Proteome of SARS-CoV-infected primary human bronchial epithelial cells (1 to 271 of 5423)

Primary normal human bronchial epithelial cells from several donors were pretreated with PBS vehicle for 6 hours. They were then infected with SARS-CoV at high multiplicity (MOI 3) and harvested 36 hours later for whole-cell proteomics. They are the vehicle-treated infected group in a study of the methyltransferase-blocking drug DZNep.

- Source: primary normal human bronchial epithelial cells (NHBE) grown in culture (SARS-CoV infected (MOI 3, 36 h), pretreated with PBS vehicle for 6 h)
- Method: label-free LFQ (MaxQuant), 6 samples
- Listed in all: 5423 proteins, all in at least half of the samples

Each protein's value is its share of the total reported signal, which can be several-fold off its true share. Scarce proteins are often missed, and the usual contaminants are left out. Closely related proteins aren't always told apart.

rank	gene	matched_species	abundance (%)
1	ACTG1	Homo sapiens	3.2
2	KRT19	Homo sapiens	2.5
3	MYH9	Homo sapiens	2.1
4	ANXA2/ANXA2P2	Homo sapiens	2
5	FLNB	Homo sapiens	1.7
6	PLEC	Homo sapiens	1.7
7	PKM	Homo sapiens	1.6
8	GAPDH	Homo sapiens	1.5
9	FLNA	Homo sapiens	1.4
10	ACTN4	Homo sapiens	1.2
11	AHNAK	Homo sapiens	1.1
12	ALDOA	Homo sapiens	1
13	ANXA1	Homo sapiens	1
14	EEF1A1/EEF1A1P5	Homo sapiens	0.9
15	DSP	Homo sapiens	0.83
16	S100A9	Homo sapiens	0.8
17	TUBA1B	Homo sapiens	0.76
18	ACTN1	Homo sapiens	0.75
19	IVL	Homo sapiens	0.74
20	ENO1	Homo sapiens	0.73
21	N	Severe acute respiratory syndrome coronavirus	0.7
22	HSP90AB1	Homo sapiens	0.64
23	PGK1	Homo sapiens	0.63
24	SFN	Homo sapiens	0.62
25	FASN	Homo sapiens	0.62
26	HSPA8	Homo sapiens	0.61
27	LDHA	Homo sapiens	0.59
28	HSPB1	Homo sapiens	0.59
29	KRT7	Homo sapiens	0.57
30	S100A8	Homo sapiens	0.54
31	TUBB4B	Homo sapiens	0.52
32	LMNA	Homo sapiens	0.5
33	MSN	Homo sapiens	0.5
34	LGALS1	Homo sapiens	0.49
35	KRT18	Homo sapiens	0.48
36	CSTB	Homo sapiens	0.47
37	SERPINB5	Homo sapiens	0.44
38	EEF2	Homo sapiens	0.41
39	P4HB	Homo sapiens	0.41
40	KRT8	Homo sapiens	0.39
41	TPM3	Homo sapiens	0.39
42	ALDH1A3	Homo sapiens	0.38
43	EPPK1	Homo sapiens	0.38
44	SPTAN1	Homo sapiens	0.37
45	TPI1	Homo sapiens	0.36
46	TAGLN2	Homo sapiens	0.36
47	HNRNPA1	Homo sapiens	0.36
48	HSP90AA1	Homo sapiens	0.36
49	CALR	Homo sapiens	0.35
50	TUBB6	Homo sapiens	0.35
51	CAP1	Homo sapiens	0.34
52	CLTC	Homo sapiens	0.34
53	HSPA5	Homo sapiens	0.33
54	PGAM1	Homo sapiens	0.33
55	PDIA3	Homo sapiens	0.32
56	CTSB	Homo sapiens	0.31
57	VCP	Homo sapiens	0.31
58	SPTBN1	Homo sapiens	0.3
59	NME2	Homo sapiens	0.3
60	VIM	Homo sapiens	0.29
61	HNRNPA2B1	Homo sapiens	0.29
62	NDRG1	Homo sapiens	0.29
63	GSTP1	Homo sapiens	0.28
64	YWHAZ	Homo sapiens	0.28
65	PRDX1	Homo sapiens	0.27
66	DYNC1H1	Homo sapiens	0.27
67	HSP90B1	Homo sapiens	0.27
68	TKT	Homo sapiens	0.27
69	CFL1	Homo sapiens	0.26
70	S100A2	Homo sapiens	0.26
71	H2BC14/H2BC15/H2BC9/…	Homo sapiens	0.25
72	PPL	Homo sapiens	0.25
73	WDR1	Homo sapiens	0.23
74	PLS3	Homo sapiens	0.23
75	SERPINB2	Homo sapiens	0.22
76	FSCN1	Homo sapiens	0.22
77	EZR	Homo sapiens	0.22
78	IQGAP1	Homo sapiens	0.22
79	LGALS7	Homo sapiens	0.21
80	GPI	Homo sapiens	0.21
81	PFN1	Homo sapiens	0.2
82	EIF5A/EIF5AL1	Homo sapiens	0.2
83	ERO1A	Homo sapiens	0.2
84	YWHAG	Homo sapiens	0.19
85	TXN	Homo sapiens	0.19
86	JUP	Homo sapiens	0.18
87	GANAB	Homo sapiens	0.18
88	PPIA	Homo sapiens	0.18
89	LAMC2	Homo sapiens	0.17
90	S100A11	Homo sapiens	0.17
91	TLN1	Homo sapiens	0.17
92	FN1	Homo sapiens	0.17
93	MVP	Homo sapiens	0.17
94	AHNAK2	Homo sapiens	0.17
95	HSPA1A/HSPA1B	Homo sapiens	0.17
96	VCL	Homo sapiens	0.16
97	UBA1	Homo sapiens	0.16
98	EVPL	Homo sapiens	0.16
99	H4C1	Homo sapiens	0.16
100	S100A16	Homo sapiens	0.15
101	PPP6R2	Homo sapiens	0.15
102	PDLIM1	Homo sapiens	0.15
103	SERPINB1	Homo sapiens	0.15
104	ANXA3	Homo sapiens	0.14
105	EEF1G	Homo sapiens	0.14
106	S100A10	Homo sapiens	0.14
107	S100A6	Homo sapiens	0.14
108	RPS27A/UBB/UBC	Homo sapiens	0.14
109	ARHGDIA	Homo sapiens	0.14
110	PDIA4	Homo sapiens	0.14
111	MYL6	Homo sapiens	0.14
112	ACLY	Homo sapiens	0.14
113	CALD1	Homo sapiens	0.14
114	GSN	Homo sapiens	0.14
115	RPL3	Homo sapiens	0.14
116	LAMB3	Homo sapiens	0.14
117	TPT1	Homo sapiens	0.14
118	ZYX	Homo sapiens	0.14
119	MYOF	Homo sapiens	0.13
120	SH3BGRL3	Homo sapiens	0.13
121	EEF1D	Homo sapiens	0.13
122	CANX	Homo sapiens	0.13
123	PYGB	Homo sapiens	0.13
124	CTTN	Homo sapiens	0.13
125	RPL15	Homo sapiens	0.13
126	MAP4	Homo sapiens	0.13
127	CCT2	Homo sapiens	0.13
128	RPS10	Homo sapiens	0.12
129	ZNF185	Homo sapiens	0.12
130	HSPD1	Homo sapiens	0.12
131	ANXA5	Homo sapiens	0.12
132	EIF3A	Homo sapiens	0.12
133	RTN4	Homo sapiens	0.12
134	HNRNPK	Homo sapiens	0.12
135	ATP5F1B	Homo sapiens	0.11
136	TACSTD2	Homo sapiens	0.11
137	TUBB	Homo sapiens	0.11
138	YWHAE	Homo sapiens	0.11
139	CALM3/CALM2/CALM1	Homo sapiens	0.11
140	RPS3A	Homo sapiens	0.11
141	LIMA1	Homo sapiens	0.11
142	GOT2	Homo sapiens	0.11
143	JPT1	Homo sapiens	0.11
144	RPS4X	Homo sapiens	0.11
145	TPM4	Homo sapiens	0.11
146	CCT3	Homo sapiens	0.11
147	HNRNPM	Homo sapiens	0.1
148	IL1RN	Homo sapiens	0.1
149	MDH2	Homo sapiens	0.1
150	NIBAN2	Homo sapiens	0.1
151	HINT1	Homo sapiens	0.1
152	RPSA	Homo sapiens	0.1
153	EIF4A1	Homo sapiens	0.1
154	LDHB	Homo sapiens	0.1
155	RPL5	Homo sapiens	0.1
156	CKAP4	Homo sapiens	0.099
157	NPM1	Homo sapiens	0.099
158	SERBP1	Homo sapiens	0.098
159	ARPC2	Homo sapiens	0.098
160	MYL12B	Homo sapiens	0.098
161	STIP1	Homo sapiens	0.096
162	PDCD6IP	Homo sapiens	0.095
163	ATP5F1A	Homo sapiens	0.095
164	ITGB4	Homo sapiens	0.094
165	CTNND1	Homo sapiens	0.094
166	LASP1	Homo sapiens	0.094
167	HNRNPH1	Homo sapiens	0.094
168	SQOR	Homo sapiens	0.093
169	LAMA3	Homo sapiens	0.093
170	PSMD2	Homo sapiens	0.092
171	PGD	Homo sapiens	0.092
172	RDX	Homo sapiens	0.091
173	ACTR3	Homo sapiens	0.091
174	TNKS1BP1	Homo sapiens	0.09
175	CORO1C	Homo sapiens	0.09
176	PPP2R1A	Homo sapiens	0.09
177	MACF1	Homo sapiens	0.088
178	CAST	Homo sapiens	0.088
179	RRBP1	Homo sapiens	0.088
180	SERPINH1	Homo sapiens	0.087
181	VDAC1	Homo sapiens	0.087
182	PTBP1	Homo sapiens	0.087
183	TJP1	Homo sapiens	0.087
184	PDLIM5	Homo sapiens	0.087
185	RPS17	Homo sapiens	0.087
186	RPLP2	Homo sapiens	0.086
187	RPL10A	Homo sapiens	0.086
188	RPS18	Homo sapiens	0.085
189	H2AC20/H2AC18	Homo sapiens	0.085
190	PDIA6	Homo sapiens	0.085
191	HNRNPA3	Homo sapiens	0.084
192	PRDX5	Homo sapiens	0.084
193	KPNB1	Homo sapiens	0.084
194	RAN	Homo sapiens	0.083
195	RPL10	Homo sapiens	0.083
196	TMSB10	Homo sapiens	0.082
197	EIF4G1	Homo sapiens	0.082
198	OAT	Homo sapiens	0.081
199	RPN1	Homo sapiens	0.081
200	BAG3	Homo sapiens	0.081
201	FDPS	Homo sapiens	0.081
202	CTNNA1	Homo sapiens	0.081
203	HNRNPU	Homo sapiens	0.081
204	BASP1	Homo sapiens	0.08
205	SOD1	Homo sapiens	0.079
206	CCT8	Homo sapiens	0.079
207	BLVRB	Homo sapiens	0.079
208	CLIC1	Homo sapiens	0.079
209	S100A14	Homo sapiens	0.079
210	GDI2	Homo sapiens	0.079
211	AHCY	Homo sapiens	0.079
212	LGALS3	Homo sapiens	0.078
213	CCT6A	Homo sapiens	0.077
214	FKBP1A	Homo sapiens	0.077
215	RPS14	Homo sapiens	0.077
216	PEBP1	Homo sapiens	0.077
217	SEPTIN9	Homo sapiens	0.076
218	CAPZA1	Homo sapiens	0.076
219	TUBB3	Homo sapiens	0.075
220	TRIM29	Homo sapiens	0.074
221	TPM1	Homo sapiens	0.073
222	NPEPPS	Homo sapiens	0.073
223	PABPC1	Homo sapiens	0.073
224	FABP5	Homo sapiens	0.072
225	RPS9	Homo sapiens	0.072
226	ACAT2	Homo sapiens	0.072
227	NAMPT	Homo sapiens	0.072
228	LTA4H	Homo sapiens	0.072
229	ANXA8	Homo sapiens	0.072
230	CKMT1A	Homo sapiens	0.072
231	SET	Homo sapiens	0.072
232	TXNDC17	Homo sapiens	0.071
233	CSRP1	Homo sapiens	0.071
234	ACTR2	Homo sapiens	0.071
235	CAV1	Homo sapiens	0.071
236	PLIN3	Homo sapiens	0.07
237	KIF5B	Homo sapiens	0.069
238	RPL8	Homo sapiens	0.069
239	SARG	Homo sapiens	0.069
240	PFKP	Homo sapiens	0.069
241	RACK1	Homo sapiens	0.069
242	EPRS1	Homo sapiens	0.068
243	SCEL	Homo sapiens	0.068
244	RPL6	Homo sapiens	0.067
245	CAPN2	Homo sapiens	0.067
246	PRDX2	Homo sapiens	0.067
247	PCBP1	Homo sapiens	0.067
248	DBN1	Homo sapiens	0.067
249	G6PD	Homo sapiens	0.066
250	PALLD	Homo sapiens	0.066
251	SLC25A5	Homo sapiens	0.066
252	PA2G4	Homo sapiens	0.066
253	CALU	Homo sapiens	0.065
254	HSPA4	Homo sapiens	0.065
255	MYO1B	Homo sapiens	0.065
256	RPL17	Homo sapiens	0.065
257	YWHAB	Homo sapiens	0.065
258	CLIC4	Homo sapiens	0.064
259	HNRNPL	Homo sapiens	0.064
260	PNP	Homo sapiens	0.064
261	RPL7	Homo sapiens	0.064
262	UGP2	Homo sapiens	0.064
263	RPLP0/RPLP0P6	Homo sapiens	0.063
264	PSMA1	Homo sapiens	0.063
265	VDAC2	Homo sapiens	0.063
266	SFPQ	Homo sapiens	0.062
267	PKP1	Homo sapiens	0.061
268	SND1	Homo sapiens	0.061
269	DDX3X	Homo sapiens	0.061
270	TJP2	Homo sapiens	0.061
271	VPS4B	Homo sapiens	0.061

The SARS-CoV nucleoprotein ranks among the most abundant proteins, showing productive infection of these cells. Apart from it, the list resembles uninfected bronchial epithelium, led by actin, keratin 19, myosin-9, annexins and squamous markers such as involucrin. Values are each protein's share of total signal, not absolute amounts. The study reports four donors for its proteomics, so the six replicates include repeats from the same donors.